Cox10 Protoheme IX farnesyltransferase, mitochondrial, Mus musculus

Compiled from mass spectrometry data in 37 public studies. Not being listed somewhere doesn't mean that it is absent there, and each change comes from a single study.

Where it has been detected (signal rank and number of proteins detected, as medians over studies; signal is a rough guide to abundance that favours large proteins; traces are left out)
* Hepa 1-6 cells	no. 3400 of 7800 (1 study)
* small intestine epithelium	no. 2700 of 4900 (1 study)
* colon epithelium (Mus musculus with Citrobacter rodentium)	no. 3200 of 6300 (1 study)
* NIH-3T3 cells	no. 3400 of 6800 (1 study)
* activated CD4+ T cells	no. 2900 of 4600 (2 studies, 2600 to 3300)
* ML-1 cells	no. 3600 of 7100 (1 study)
* E0771 cells	no. 3400 of 6000 (1 study)
* CD8 T cells	no. 3700 of 6800 (2 studies, 2900 to 4500)
* cardiomyocytes	no. 3600 of 5800 (2 studies, 3500 to 3700)
* adipose tissue	no. 3800 of 6500 (1 study)
* hematopoietic progenitor cells	no. 3900 of 6600 (1 study)
* brown adipose tissue	no. 4300 of 7900 (1 study)
* right ventricle	no. 3400 of 4900 (1 study)
* embryonic fibroblasts	no. 4100 of 7000 (2 studies, 3800 to 4400)
* intestinal epithelial cells	no. 4300 of 7300 (1 study)
* kidney	no. 4200 of 6800 (1 study)
* IMG microglial cells	no. 4500 of 7300 (1 study)
* kidney tubules	no. 4200 of 6600 (1 study)
* spermatocytes	no. 4400 of 7000 (1 study)
* spermatogonia	no. 4600 of 7300 (1 study)
* round spermatids	no. 4700 of 7000 (1 study)
* BV-2 cells	no. 5200 of 8100 (1 study)
* hepatoma cells	no. 5600 of 8600 (1 study)

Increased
* LPS + IL-4 stimulation vs naive [primary B cells from mouse lymph nodes, activated in culture]: quantified only in LPS + IL-4 (n=3)
* LPS and IL-4 (24 h) vs naive [CD19+ B cells sorted from lymph nodes of adult C57BL/6 mice]: 15-fold (n=3)
* anti-CD40 + IL-4 (40 h) vs naive [B cells purified from lymph nodes of adult C57BL/6 mice]: 11-fold (n=3)
* anti-IgM (40 h) vs naive [B cells purified from lymph nodes of adult C57BL/6 mice]: 4.1-fold (n=3)
* anti-IgM + anti-CD40 (40 h) vs naive [B cells purified from lymph nodes of adult C57BL/6 mice]: 4.8-fold (n=3)
* anti-IgM + anti-CD40 + IL-4 (40 h) vs naive [B cells purified from lymph nodes of adult C57BL/6 mice]: 11-fold (n=3)
* anti-IgM + IL-4 (40 h) vs naive [B cells purified from lymph nodes of adult C57BL/6 mice]: 11-fold (n=3)
* CD3/CD28 activation for 24 h vs non-stimulated, empty vector [primary CD4+ T cells from mice transduced with an empty vector]: 2.3-fold (n=4)
* CD3/CD28 activation for 48 h vs non-stimulated, empty vector [primary CD4+ T cells from mice transduced with an empty vector]: 2.5-fold (n=4)
* CD3/CD28 stimulation for 48 h vs not stimulated, Foxk1 knockout [CD8+ T cells from wild-type mice]: 2.6-fold (n=4)
* wild-type C. rodentium-attached cells (6 dpi) vs uninfected [EpCAM+ colonic epithelial cells sorted from distal colon of C57BL/6 mice]: 1.4-fold (n=3)
* CRM12 C. rodentium-attached cells (6 dpi) vs uninfected [EpCAM+ colonic epithelial cells sorted from distal colon of C57BL/6 mice]: 1.6-fold (n=3)
* 96 h vs 0 h [mouse embryonic stem cell-derived gastruloids]: quantified only in 96 h (n=3)
* Ssbp1 knockout vs control [ultrapure mitochondria isolated from hearts of 17-week-old mice]: 1.5-fold (n=5)
* wild-type Citrobacter rodentium infection vs uninfected [intestinal epithelial cells isolated from the colon of mice]: 1.4-fold (n=2)
* liver-specific Lonp1 knockout vs wild type [liver of mice]: 2.8-fold (n=3)
* osmotic stress (sucrose 450 mosm/L, 24 h) vs control medium, both mock transfected [mouse embryonic fibroblast (MEF) cells]: quantified only in mock osmotic (n=5)
* cold (5 °C) vs thermoneutral (30 °C), 3 weeks [subcutaneous white adipose tissue of male C57BL/6J mice]: quantified only in sWAT cold (n=5)

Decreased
* Myc knockout vs control [splenic follicular B cells from mice, sorted and activated in culture with anti-IgM and IL-4 for 24 h]: 3.2-fold (n=3)
* MYCi361 vs untreated, both activated [primary B cells from mouse lymph nodes]: 2.6-fold (n=3)
* 24 h starvation vs untreated [cultured Kras-driven mouse cancer cells (PMXS vector control line)]: 1.3-fold (n=3)
* heterozygous Chchd10 mutant knock-in vs wild type [heart tissue of mice]: 1.6-fold (n=4)
* Pkp2 conditional knockout vs control [right ventricle of mice]: 1.4-fold (n=5)

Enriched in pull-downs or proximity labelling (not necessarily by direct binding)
* APEX2-CDK3 proximity labeling vs control AAV [biotin-phenol proximity-labeled streptavidin pull-downs from AAV-infected primary mouse cortical neurons]: quantified only in APEX2-CDK3 (n=3)